Title: Trypanosoma brucei brucei bloodstream forms from haptoglobin-knockout versus C57BL/6 mice

Wild-type Trypanosoma brucei brucei were purified from the blood of haptoglobin-knockout (Hp-/-) mice or C57BL/6 control mice 12 days after infection and their whole-cell proteomes compared. Haptoglobin binds free haemoglobin in plasma, and the parasite has been thought to rely on haptoglobin–haemoglobin complexes for its haem supply; this study challenges that view, as haemoglobin was found in parasites from both hosts and haptoglobin proved dispensable for its uptake. Both parasite and mouse proteins were identified, so internalised or attached host proteins are included.

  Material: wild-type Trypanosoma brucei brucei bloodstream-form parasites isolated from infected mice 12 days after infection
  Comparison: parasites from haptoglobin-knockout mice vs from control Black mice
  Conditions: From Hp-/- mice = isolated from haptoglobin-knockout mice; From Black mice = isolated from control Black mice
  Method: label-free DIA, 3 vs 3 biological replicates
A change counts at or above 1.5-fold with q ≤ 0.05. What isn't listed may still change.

Of 5247 proteins tested, none was higher and 1 lower in “From Hp-/- mice” than in “From Black mice”.

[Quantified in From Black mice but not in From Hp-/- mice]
  Hp; 3/3 replicates

Mouse haptoglobin was detected in parasites from control mice but not in parasites from knockout hosts, as expected if it is taken up from plasma. Mouse plasma proteins as a group tended to be lower in parasites from knockout hosts.